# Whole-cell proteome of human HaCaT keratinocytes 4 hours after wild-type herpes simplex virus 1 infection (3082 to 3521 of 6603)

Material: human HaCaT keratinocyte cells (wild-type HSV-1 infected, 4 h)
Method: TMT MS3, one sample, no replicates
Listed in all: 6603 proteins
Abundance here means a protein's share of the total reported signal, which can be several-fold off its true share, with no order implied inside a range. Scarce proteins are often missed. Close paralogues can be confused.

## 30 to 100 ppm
Aladin (AAAS)
L-aminoadipate-semialdehyde dehydrogenase-phosphopantetheinyl transferase (AASDHPPT)
ATP-binding cassette sub-family B member 10, mitochondrial (ABCB10)
Costars family protein ABRACL (ABRACL)
Acyl-coenzyme A thioesterase 11 (ACOT11)
Medium-chain acyl-CoA ligase ACSF2, mitochondrial (ACSF2)
Long-chain-fatty-acid--CoA ligase 1 (ACSL1)
Actin-related protein 10 (ACTR10)
tRNA-specific adenosine deaminase 1 (ADAT1)
Arf-GAP domain and FG repeat-containing protein 1 (AGFG1)
Axin interactor, dorsalization-associated protein (AIDA)
LIM domain-containing protein ajuba (AJUBA)
A-kinase anchor protein 17A (AKAP17A)
Aldehyde dehydrogenase family 16 member A1 (ALDH16A1)
tRNA (carboxymethyluridine(34)-5-O)-methyltransferase ALKBH8 (ALKBH8)
Centrosome-associated protein ALMS1 (ALMS1)
Ankyrin repeat domain-containing protein 26 (ANKRD26)
Annexin A9 (ANXA9)
Serine/threonine-protein kinase A-Raf (ARAF)
Rho guanine nucleotide exchange factor 16 (ARHGEF16)
Rho guanine nucleotide exchange factor 26 (ARHGEF26)
AT-rich interactive domain-containing protein 4B (ARID4B)
ADP-ribosylation factor-like protein 2 (ARL2)
ADP-ribosylation factor-like protein 8B (ARL8B)
LisH domain-containing protein ARMC9 (ARMC9)
Acid ceramidase (ASAH1)
Activating signal cointegrator 1 complex subunit 1 (ASCC1)
Activating signal cointegrator 1 complex subunit 2 (ASCC2)
ATPase family AAA domain-containing protein 2B (ATAD2B)
Copper transport protein ATOX1 (ATOX1)
V-type proton ATPase subunit S1 (ATP6AP1)
V-type proton ATPase subunit B, brain isoform (ATP6V1B2)
BRISC and BRCA1-A complex member 1 (BABAM1)
BAG family molecular chaperone regulator 2 (BAG2)
BAG family molecular chaperone regulator 4 (BAG4)
HMG box transcription factor BBX (BBX)
Baculoviral IAP repeat-containing protein 2 (BIRC2)
Bleomycin hydrolase (BLMH)
Serine hydrolase BPHL (BPHL)
Breast cancer type 2 susceptibility protein (BRCA2)
Ester hydrolase C11orf54 (C11orf54)
Ashwin (C2orf49)
Uncharacterized protein C3orf38 (C3orf38)
Calcium-binding and coiled-coil domain-containing protein 2 (CALCOCO2)
Calmodulin-like protein 3 (CALML3)
Calmodulin-regulated spectrin-associated protein 3 (CAMSAP3)
Soluble calcium-activated nucleotidase 1 (CANT1)
Caspase recruitment domain-containing protein 10 (CARD10)
Caskin-2 (CASKIN2)
Cystathionine beta-synthase (CBS)
Coiled-coil domain-containing protein 12 (CCDC12)
CD276 antigen (CD276)
Membrane cofactor protein (CD46)
Serine/threonine-protein kinase MRCK alpha (CDC42BPA)
Serine/threonine-protein kinase MRCK gamma (CDC42BPG)
Cadherin-2 (CDH2)
Cyclin-dependent kinase 6 (CDK6)
Cell surface hyaluronidase CEMIP2 (CEMIP2)
Centrosomal protein of 41 kDa (CEP41)
Centrin-2 (CETN2)
Serine/threonine-protein kinase Chk2 (CHEK2)
Rab proteins geranylgeranyltransferase component A 2 (CHML)
Charged multivesicular body protein 7 (CHMP7)
Chloride channel CLIC-like protein 1 (CLCC1)
Protein CLEC16A (CLEC16A)
Claspin (CLSPN)
Cap-specific mRNA (nucleoside-2'-O-)-methyltransferase 2 (CMTR2)
CCR4-NOT transcription complex subunit 9 (CNOT9)
Collagen alpha-1(XII) chain (COL12A1)
Coronin-1A (CORO1A)
Cytochrome c oxidase subunit 7A2-like, mitochondrial (COX7A2L)
Carboxypeptidase D (CPD)
Carbamoyl-phosphate synthase [ammonia], mitochondrial (CPS1)
Cleavage and polyadenylation specificity factor subunit 4 (CPSF4)
Protein disulfide isomerase CRELD2 (CRELD2)
Quinone oxidoreductase-like protein 1 (CRYZL1)
C-terminal-binding protein 1 (CTBP1)
CTP synthase 2 (CTPS2)
Lysosomal protective protein (CTSA)
Cathepsin B (CTSB)
Spliceosome-associated protein CWC27 homolog (CWC27)
Death-associated protein 1 (DAP)
m7GpppX diphosphatase (DCPS)
Dynactin subunit 3 (DCTN3)
Dynactin subunit 4 (DCTN4)
DCN1-like protein 1 (DCUN1D1)
Putative hydrolase DDAH2 (DDAH2)
Probable ATP-dependent RNA helicase DDX28 (DDX28)
ATP-dependent RNA helicase DDX39A (DDX39A)
Probable ATP-dependent RNA helicase DDX49 (DDX49)
Differentially expressed in FDCP 6 homolog (DEF6)
C-myc promoter-binding protein (DENND4A)
Delta(24)-sterol reductase (DHCR24)
ATP-dependent RNA helicase DHX33 (DHX33)
Dimethyladenosine transferase (DIMT1)
DNA methyltransferase 1-associated protein 1 (DMAP1)
DmX-like protein 1 (DMXL1)
DnaJ homolog subfamily C member 21 (DNAJC21)
Histone-lysine N-methyltransferase, H3 lysine-79 specific (DOT1L)
Dipeptidyl peptidase 9 (DPP9)
D-aminoacyl-tRNA deacylase 1 (DTD1)
Segment polarity protein dishevelled homolog DVL-2 (DVL2)
Ethylmalonyl-CoA decarboxylase (ECHDC1)
Extracellular matrix protein 1 (ECM1)
Polycomb protein EED (EED)
Eukaryotic translation elongation factor 1 epsilon-1 (EEF1E1)
Histone-lysine N-methyltransferase EHMT2 (EHMT2)
Translation initiation factor eIF2B subunit epsilon (EIF2B5)
Eukaryotic translation initiation factor 4E-binding protein 1 (EIF4EBP1)
Engulfment and cell motility protein 2 (ELMO2)
Elongin-B (ELOB)
Endonuclease domain-containing 1 protein (ENDOD1)
Protein 4.1 (EPB41)
Band 4.1-like protein 3 (EPB41L3)
GTPase Era, mitochondrial (ERAL1)
Receptor tyrosine-protein kinase erbB-2 (ERBB2)
Endoplasmic reticulum metallopeptidase 1 (ERMP1)
Exosome complex component CSL4 (EXOSC1)
Tissue factor (F3)
Protein FAM210A (FAM210A)
Fatty acyl-CoA reductase 1 (FAR1)
FERM, ARHGEF and pleckstrin domain-containing protein 2 (FARP2)
Tumor necrosis factor receptor superfamily member 6 (FAS)
Filamin-binding LIM protein 1 (FBLIM1)
F-BAR domain only protein 2 (FCHO2)
Fidgetin-like protein 1 (FIGNL1)
Ketosamine-3-kinase (FN3KRP)
Formin-binding protein 1-like (FNBP1L)
FERM domain-containing protein 8 (FRMD8)
Ferric-chelate reductase 1 (FRRS1)
Alpha-(1,6)-fucosyltransferase (FUT8)
GA-binding protein alpha chain (GABPA)
Galactose mutarotase (GALM)
Gigaxonin (GAN)
Glutamyl-tRNA(Gln) amidotransferase subunit B, mitochondrial (GATB)
GRIP and coiled-coil domain-containing protein 1 (GCC1)
Intron Large complex component GCFC2 (GCFC2)
Gem-associated protein 4 (GEMIN4)
PDZ domain-containing protein GIPC1 (GIPC1)
Glycolipid transfer protein (GLTP)
GMP reductase 2 (GMPR2)
Guanine nucleotide-binding protein G(i) subunit alpha-2 (GNAI2)
Guanine nucleotide-binding protein G(s) subunit alpha isoforms short (GNAS)
Guanine nucleotide-binding protein G(I)/G(S)/G(T) subunit beta-2 (GNB2)
Golgi phosphoprotein 3 (GOLPH3)
Glycerol-3-phosphate acyltransferase 3 (GPAT3)
G protein-regulated inducer of neurite outgrowth 1 (GPRIN1)
Gasdermin-D (GSDMD)
Gasdermin-E (GSDME)
Glutathione S-transferase Mu 3 (GSTM3)
Transcription initiation factor IIB (GTF2B)
General transcription factor 3C polypeptide 2 (GTF3C2)
Histone H1.1 (H1-1)
Serine/threonine-protein kinase haspin (HASPIN)
HAUS augmin-like complex subunit 6 (HAUS6)
Haloacid dehalogenase-like hydrolase domain-containing 5 (HDHD5)
Probable helicase with zinc finger domain (HELZ)
3'-5' exoribonuclease HELZ2 (HELZ2)
Adenosine 5'-monophosphoramidase HINT2 (HINT2)
High mobility group protein HMGI-C (HMGA2)
Huntingtin (HTT)
Little elongation complex subunit 2 (ICE2)
Gamma-interferon-inducible lysosomal thiol reductase (IFI30)
Immortalization up-regulated protein (IMUP)
Inhibitor of growth protein 1 (ING1)
Inositol polyphosphate 1-phosphatase (INPP1)
Integrator complex subunit 12 (INTS12)
Integrator complex subunit 13 (INTS13)
Integrator complex subunit 4 (INTS4)
Integrator complex subunit 8 (INTS8)
Probable E3 ubiquitin-protein ligase IRF2BPL (IRF2BPL)
Immunity-related GTPase family Q protein (IRGQ)
Pre-mRNA-splicing factor ISY1 homolog (ISY1)
Integrin beta-6 (ITGB6)
BTB/POZ domain-containing protein KCTD3 (KCTD3)
Kinase D-interacting substrate of 220 kDa (KIDINS220)
Kinesin-like protein KIF13A (KIF13A)
Kelch domain-containing protein 4 (KLHDC4)
Small kinetochore-associated protein (KNSTRN)
Galectin-3-binding protein (LGALS3BP)
Galectin-8 (LGALS8)
DNA ligase 4 (LIG4)
LIM and calponin homology domains-containing protein 1 (LIMCH1)
Lethal(2) giant larvae protein homolog 1 (LLGL1)
Endoplasmic reticulum junction formation protein lunapark (LNPK)
DISP complex protein LRCH3 (LRCH3)
Protein LSM12 (LSM12)
U6 snRNA-associated Sm-like protein LSm2 (LSM2)
Tyrosine-protein kinase Lyn (LYN)
Mitogen-activated protein kinase 8 (MAPK8)
Microtubule-associated protein RP/EB family member 3 (MAPRE3)
Muscleblind-like protein 2 (MBNL2)
Myelin basic protein (MBP)
Methylcrotonoyl-CoA carboxylase subunit alpha, mitochondrial (MCCC1)
Calcium uniporter protein, mitochondrial (MCU)
Mediator of RNA polymerase II transcription subunit 13 (MED13)
Mediator of RNA polymerase II transcription subunit 24 (MED24)
Mediator of RNA polymerase II transcription subunit 27 (MED27)
N(6)-adenosine-methyltransferase non-catalytic subunit METTL14 (METTL14)
Alpha-1,3-mannosyl-glycoprotein 2-beta-N-acetylglucosaminyltransferase (MGAT1)
Methylated-DNA--protein-cysteine methyltransferase (MGMT)
Macrophage migration inhibitory factor (MIF)
Corrinoid adenosyltransferase MMAB (MMAB)
Multiple myeloma tumor-associated protein 2 (MMTAG2)
Methylmalonyl-CoA mutase, mitochondrial (MMUT)
CDK-activating kinase assembly factor MAT1 (MNAT1)
M-phase phosphoprotein 8 (MPHOSPH8)
Large ribosomal subunit protein bL12m (MRPL12)
Large ribosomal subunit protein bL20m (MRPL20)
Large ribosomal subunit protein bL21m (MRPL21)
Large ribosomal subunit protein bL28m (MRPL28)
Large ribosomal subunit protein uL4m (MRPL4)
Small ribosomal subunit protein uS17m (MRPS17)
Small ribosomal subunit protein mS40 (MRPS18B)
Large ribosomal subunit protein mL65 (MRPS30)
Small ribosomal subunit protein uS5m (MRPS5)
RNA-binding protein Musashi homolog 2 (MSI2)
Mitochondrial peptide methionine sulfoxide reductase (MSRA)
Metastasis-associated protein MTA3 (MTA3)
Mitochondrial ribosome-associated GTPase 1 (MTG1)
Translation initiation factor IF-2, mitochondrial (MTIF2)
Phosphatidylinositol-3-phosphate phosphatase MTMR1 (MTMR1)
5-taurinomethyluridine-[tRNA] synthase subunit MTO1, mitochondrial (MTO1)
Protein MTSS 2 (MTSS2)
Mevalonate kinase (MVK)
Unconventional myosin-X (MYO10)
N-acetyl-D-glucosamine kinase (NAGK)
BOS complex subunit NCLN (NCLN)
Nuclear receptor coactivator 4 (NCOA4)
Nuclear distribution protein nudE homolog 1 (NDE1)
Protein NDRG3 (NDRG3)
NADH dehydrogenase [ubiquinone] 1 alpha subcomplex subunit 2 (NDUFA2)
NADH dehydrogenase [ubiquinone] 1 alpha subcomplex assembly factor 2 (NDUFAF2)
NADH dehydrogenase [ubiquinone] 1 alpha subcomplex assembly factor 4 (NDUFAF4)
NADH dehydrogenase [ubiquinone] flavoprotein 1, mitochondrial (NDUFV1)
Negative elongation factor C/D (NELFCD)
Merlin (NF2)
NFATC2-interacting protein (NFATC2IP)
NK-tumor recognition protein (NKTR)
NmrA-like family domain-containing protein 1 (NMRAL1)
Nucleolar complex protein 4 homolog (NOC4L)
Neurogenic locus notch homolog protein 2 (NOTCH2)
NPC intracellular cholesterol transporter 2 (NPC2)
Nucleoplasmin-3 (NPM3)
Nuclear exosome regulator NRDE2 (NRDE2)
Histone-lysine N-methyltransferase, H3 lysine-36 specific (NSD1)
5'-nucleotidase (NT5E)
FMR1-interacting protein NUFIP1 (NUFIP1)
Nucleoporin NUP42 (NUP42)
OCIA domain-containing protein 1 (OCIAD1)
OCIA domain-containing protein 2 (OCIAD2)
Origin recognition complex subunit 5 (ORC5)
Platelet-activating factor acetylhydrolase IB subunit alpha2 (PAFAH1B2)
Serine/threonine-protein kinase PAK 4 (PAK4)
Serine/threonine-protein kinase PAK 6 (PAK6)
Pantothenate kinase 1 (PANK1)
4'-phosphopantetheine phosphatase (PANK4)
Alpha-parvin (PARVA)
Ethanolamine-phosphate cytidylyltransferase (PCYT2)
Programmed cell death protein 10 (PDCD10)
cGMP-specific 3',5'-cyclic phosphodiesterase (PDE5A)
Peroxisomal membrane protein 11B (PEX11B)
6-phosphofructo-2-kinase/fructose-2,6-bisphosphatase 3 (PFKFB3)
Membrane-associated progesterone receptor component 1 (PGRMC1)
Polyhomeotic-like protein 3 (PHC3)
PHD finger protein 21A (PHF21A)
PHD finger-like domain-containing protein 5A (PHF5A)
PH domain leucine-rich repeat-containing protein phosphatase 1 (PHLPP1)
GPI-anchor transamidase component PIGS (PIGS)
1-phosphatidylinositol 3-phosphate 5-kinase (PIKFYVE)
Serine/threonine-protein kinase PLK1 (PLK1)
RNA-binding protein PNO1 (PNO1)
Pyridoxine-5'-phosphate oxidase (PNPO)
Protein O-glucosyltransferase 2 (POGLUT2)
DNA-directed RNA polymerase III subunit RPC1 (POLR3A)
DNA-directed RNA polymerase III subunit RPC2 (POLR3B)
DNA-directed RNA polymerase III subunit RPC5 (POLR3E)
DNA-directed RNA polymerase, mitochondrial (POLRMT)
Protein phosphatase 1A (PPM1A)
Serine/threonine-protein phosphatase PP1-beta catalytic subunit (PPP1CB)
Protein phosphatase 3 catalytic subunit alpha (PPP3CA)
Palmitoyl-protein thioesterase 1 (PPT1)
Polyglutamine-binding protein 1 (PQBP1)
cAMP-dependent protein kinase catalytic subunit alpha (PRKACA)
Pre-mRNA-splicing factor 18 (PRPF18)
U4/U6 small nuclear ribonucleoprotein Prp31 (PRPF31)
Proline-rich protein 12 (PRR12)
Serine protease 23 (PRSS23)
Phosphoserine phosphatase (PSPH)
Pseudouridylate synthase 1 homolog (PUS1)
Periodic tryptophan protein 1 homolog (PWP1)
Pyrroline-5-carboxylate reductase 3 (PYCR3)
Partner of Y14 and mago (PYM1)
Queuine tRNA-ribosyltransferase accessory subunit 2 (QTRT2)
Ras-related protein Rab-10 (RAB10)
UV excision repair protein RAD23 homolog A (RAD23A)
Ankycorbin (RAI14)
Histone-binding protein RBBP4 (RBBP4)
Retinoblastoma-like protein 2 (RBL2)
REST corepressor 1 (RCOR1)
Retinol dehydrogenase 13 (RDH13)
Proto-oncogene c-Rel (REL)
Chaperone Ric-8A (RIC8A)
Rapamycin-insensitive companion of mTOR (RICTOR)
2-iminobutanoate/2-iminopropanoate deaminase (RIDA)
RAD50-interacting protein 1 (RINT1)
2-5A-dependent ribonuclease (RNASEL)
E3 ubiquitin-protein ligase RNF25 (RNF25)
mRNA cap guanine-N(7) methyltransferase (RNMT)
RNA-binding protein with serine-rich domain 1 (RNPS1)
Ribose-5-phosphate isomerase (RPIA)
Large ribosomal subunit protein eL43 (RPL37A)
Ribonuclease P protein subunit p40 (RPP40)
Ribosomal protein S6 kinase alpha-5 (RPS6KA5)
Pseudouridylate synthase RPUSD4, mitochondrial (RPUSD4)
Ras-related protein R-Ras2 (RRAS2)
U3 small nucleolar RNA-interacting protein 2 (RRP9)
Runt-related transcription factor 1 (RUNX1)
Serine--tRNA ligase, mitochondrial (SARS2)
Spindle assembly abnormal protein 6 homolog (SASS6)
Lysosome membrane protein 2 (SCARB2)
Stearoyl-CoA desaturase (SCD)
Splicing regulator SDE2 (SDE2)
Protein transport protein Sec24A (SEC24A)
Splicing factor, suppressor of white-apricot homolog (SFSWAP)
Nucleotide exchange factor SIL1 (SIL1)
NAD-dependent protein deacylase sirtuin-5, mitochondrial (SIRT5)
Spindle and kinetochore-associated protein 3 (SKA3)
Neutral amino acid transporter B(0) (SLC1A5)
ADP/ATP translocase 3 (SLC25A6)
Metal cation symporter ZIP14 (SLC39A14)
Mothers against decapentaplegic homolog 2 (SMAD2)
Mothers against decapentaplegic homolog 3 (SMAD3)
Stromal membrane-associated protein 2 (SMAP2)
SWI/SNF-related matrix-associated actin-dependent regulator of chromatin subfamily A containing DEAD/H box 1 (SMARCAD1)
Nonsense-mediated mRNA decay factor SMG7 (SMG7)
Survival motor neuron protein (SMN1)
Sphingomyelin phosphodiesterase 4 (SMPD4)
Synaptosomal-associated protein 23 (SNAP23)
U2 small nuclear ribonucleoprotein B'' (SNRPB2)
U1 small nuclear ribonucleoprotein C (SNRPC)
NHP2-like protein 1 (SNU13)
Sorting nexin-3 (SNX3)
Sorting nexin-33 (SNX33)
Sorting nexin-8 (SNX8)
Son of sevenless homolog 1 (SOS1)
Sperm-associated antigen 5 (SPAG5)
Sperm-associated antigen 7 (SPAG7)
Signal peptidase complex subunit 3 (SPCS3)
Protein SPT2 homolog (SPTY2D1)
Squalene monooxygenase (SQLE)
Steroid receptor RNA activator 1 (SRA1)
S1 RNA-binding domain-containing protein 1 (SRBD1)
SLIT-ROBO Rho GTPase-activating protein 2 (SRGAP2)
Serine/threonine-protein kinase 38 (STK38)
Striatin-interacting protein 1 (STRIP1)
Syntaxin-17 (STX17)
Syntaxin-3 (STX3)
Syntaxin-7 (STX7)
Sin3 histone deacetylase corepressor complex component SDS3 (SUDS3)
SURP and G-patch domain-containing protein 2 (SUGP2)
Inactive C-alpha-formylglycine-generating enzyme 2 (SUMF2)
Surfeit locus protein 2 (SURF2)
Synaptojanin-2 (SYNJ2)
TGF-beta-activated kinase 1 and MAP3K7-binding protein 1 (TAB1)
Transgelin (TAGLN)
Serine/threonine-protein kinase TAO1 (TAOK1)
Serine/threonine-protein kinase TAO2 (TAOK2)
Antigen peptide transporter 1 (TAP1)
TBC1 domain family member 2B (TBC1D2B)
TBC1 domain family member 4 (TBC1D4)
TBC1 domain family member 9B (TBC1D9B)
TRPM8 channel-associated factor 1 (TCAF1)
Telomere length regulation protein TEL2 homolog (TELO2)
Transcription factor A, mitochondrial (TFAM)
Transcription factor Dp-1 (TFDP1)
Protein timeless homolog (TIMELESS)
Mitochondrial import inner membrane translocase subunit Tim8 A (TIMM8A)
Metalloproteinase inhibitor 3 (TIMP3)
Transducin-like enhancer protein 3 (TLE3)
Serine/threonine-protein kinase tousled-like 1 (TLK1)
Transmembrane protein 115 (TMEM115)
Trinucleotide repeat-containing gene 6A protein (TNRC6A)
DNA topoisomerase 3-beta-1 (TOP3B)
Tumor protein 63 (TP63)
Thiopurine S-methyltransferase (TPMT)
Trafficking protein particle complex subunit 11 (TRAPPC11)
Tripartite motif-containing protein 26 (TRIM26)
E3 ubiquitin-protein ligase TRIM33 (TRIM33)
Pachytene checkpoint protein 2 homolog (TRIP13)
tRNA:m(4)X modification enzyme TRM13 homolog (TRMT13)
CCA tRNA nucleotidyltransferase 1, mitochondrial (TRNT1)
Pseudouridylate synthase TRUB1 (TRUB1)
Testis-specific Y-encoded-like protein 1 (TSPYL1)
Tetratricopeptide repeat protein 12 (TTC12)
Tetratricopeptide repeat protein 4 (TTC4)
TELO2-interacting protein 1 homolog (TTI1)
Tubulin gamma-1 chain (TUBG1)
Tuftelin (TUFT1)
Ubiquitin-ribosomal protein eL40 fusion protein (UBA52)
Ubiquitin-associated domain-containing protein 1 (UBAC1)
Ubiquitin-conjugating enzyme E2 T (UBE2T)
Ubiquitin-fold modifier-conjugating enzyme 1 (UFC1)
Netrin receptor UNC5B (UNC5B)
Cytochrome b-c1 complex subunit 6, mitochondrial (UQCRH)
Unhealthy ribosome biogenesis protein 2 homolog (URB2)
Unconventional prefoldin RPB5 interactor 1 (URI1)
Ubiquitin carboxyl-terminal hydrolase 16 (USP16)
Ubiquitin carboxyl-terminal hydrolase 48 (USP48)
Synaptic vesicle membrane protein VAT-1 homolog (VAT1)
Vascular endothelial zinc finger 1 (VEZF1)
Protein virilizer homolog (VIRMA)
Vacuolar protein sorting-associated protein 29 (VPS29)
Vacuolar protein sorting-associated protein 41 homolog (VPS41)
Serine/threonine-protein kinase VRK2 (VRK2)
WASH complex subunit 2C (WASHC2C)
WW domain-binding protein 4 (WBP4)
WD repeat-containing protein 26 (WDR26)
tRNA (guanine-N(7)-)-methyltransferase non-catalytic subunit WDR4 (WDR4)
WD repeat-containing protein 5 (WDR5)
Methylosome protein WDR77 (WDR77)
WAS/WASL-interacting protein family member 2 (WIPF2)
Xaa-Pro aminopeptidase 3 (XPNPEP3)
Exportin-4 (XPO4)
Tyrosine-protein kinase Yes (YES1)
YTH domain-containing family protein 2 (YTHDF2)
Zinc finger CCCH domain-containing protein 7A (ZC3H7A)
Zinc finger CCHC domain-containing protein 3 (ZCCHC3)
Palmitoyltransferase ZDHHC13 (ZDHHC13)
Zinc finger C3H1 domain-containing protein (ZFC3H1)
Zinc finger CCCH-type with G patch domain-containing protein (ZGPAT)
Zinc finger MIZ domain-containing protein 1 (ZMIZ1)
Zinc finger MYM-type protein 2 (ZMYM2)
Zinc finger MYM-type protein 3 (ZMYM3)
Zinc finger protein 277 (ZNF277)
E3 SUMO-protein ligase ZNF451 (ZNF451)
Zinc finger protein 516 (ZNF516)
Zinc finger protein 574 (ZNF574)
Protein zwilch homolog (ZWILCH)
Outer kinetochore KNL1 complex subunit ZWINT (ZWINT)